## Peptidase M16 domain protein (ZMO1423) in Zymomonas mobilis

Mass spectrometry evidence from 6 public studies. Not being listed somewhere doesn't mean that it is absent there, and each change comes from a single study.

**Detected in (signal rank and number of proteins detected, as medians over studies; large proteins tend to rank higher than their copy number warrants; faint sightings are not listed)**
* cultured cells	no. 550 of 1500 (6 studies, 360 to 650)

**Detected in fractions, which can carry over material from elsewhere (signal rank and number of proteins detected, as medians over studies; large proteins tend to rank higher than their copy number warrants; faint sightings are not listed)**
* cultured cells, culture medium	no. 230 of 1200 (1 study)

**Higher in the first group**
* Zymomonas mobilis ZM4 cells grown in minimal medium with glucose vs Zymomonas mobilis ZM4 cells grown in rich medium with glucose | minimal vs rich medium, anaerobic, growth phase | 1.8x (n=3)
* Zymomonas mobilis ZM4 cells grown in minimal medium with glucose vs Zymomonas mobilis ZM4 cells grown in rich medium with glucose | minimal vs rich medium, anaerobic, stationary phase | 1.9x (n=3)

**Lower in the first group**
* extracellular fraction (culture supernatant) of Zymomonas mobilis ZM4 expressing Caulobacter crescentus glycosyl hydrolase GH3 | cellobiose-adapted growth vs glucose growth | 3.6x (n=3)
* Zymomonas mobilis ZM4 cultures grown anaerobically | 100% hydrolysate vs minimal medium | 2x (n=3)
* Zymomonas mobilis ZM4 cultures grown anaerobically | 0.15 M isobutanol vs untreated minimal medium | 1.7x (n=4)